gcvR, Glycine cleavage system transcriptional repressor, Escherichia coli

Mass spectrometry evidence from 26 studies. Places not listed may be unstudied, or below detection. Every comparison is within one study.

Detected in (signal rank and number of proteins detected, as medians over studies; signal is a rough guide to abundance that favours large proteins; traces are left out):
• cultured cells	#1000 of 1900 (20 studies, middle half 860 to 1200)
• biofilm	#1000 of 1800 (1 study)
• cultured cells (Escherichia coli with Escherichia phage hildybeyeler)	#1400 of 2400 (1 study)

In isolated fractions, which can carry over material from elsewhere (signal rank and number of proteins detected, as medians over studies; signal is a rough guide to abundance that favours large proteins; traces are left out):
• cultured cells, soluble fraction	#560 of 2100 (1 study)

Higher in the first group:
• tolC ybjP double deletion vs wild type, stationary phase — Escherichia coli BW25113 cells grown in Mueller Hinton broth, stationary phase — 1.6× (n=3)

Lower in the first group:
• editing-deficient IleRS vs wild-type IleRS, both with clpB deletion and valine added — Escherichia coli K-12 cells — 1.8× (n=4)
• evolved K4Me2 vs K4e parental strain, during mevalonate production — engineered formatotrophic Escherichia coli K4 strains carrying the mevalonate pathway plasmid — quantified only in K4e parent (n=4)
• glucose plus casamino acids vs glucose only, strain LY177 — Escherichia coli cells grown in M9 minimal medium — 1.8× (n=3)